== Serum metabolites in germ-free mice colonized with Eggerthella lenta AB12n2 versus germ-free controls (HILIC, positive ion mode) ==

Eggerthella lenta is a common human gut Actinobacterium that does not ferment sugars. Instead, it relies on acetate as a carbon source and breaks down arginine to make ATP. Germ-free male C57BL/6J mice were colonized by gavage with a monoculture of the strain AB12n2 for two weeks, or given sterile medium. Serum was profiled by untargeted HILIC LC-MS in positive ion mode.

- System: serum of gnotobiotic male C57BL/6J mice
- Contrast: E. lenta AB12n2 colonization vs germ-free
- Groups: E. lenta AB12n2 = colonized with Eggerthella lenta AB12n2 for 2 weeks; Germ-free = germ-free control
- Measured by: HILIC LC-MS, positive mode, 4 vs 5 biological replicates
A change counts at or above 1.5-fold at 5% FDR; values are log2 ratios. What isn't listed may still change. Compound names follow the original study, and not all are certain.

Of 241 compounds tested, 3 were higher and 1 lower in “E. lenta AB12n2” than in “Germ-free”.

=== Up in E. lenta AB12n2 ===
Compound,Log2 ratio
1-Methylhistamine,+1.1
Cystine,+0.9
"7,8-Dihydrobiopterin",+0.6

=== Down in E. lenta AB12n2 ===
Molecule,Log2 ratio
Argininosuccinic acid,-0.8

Five serum metabolites pass the test, all by modest amounts (about 2-fold or less). The histamine breakdown product 1-methylhistamine and cystine are higher in colonized mice. The urea-cycle intermediate argininosuccinic acid is lower.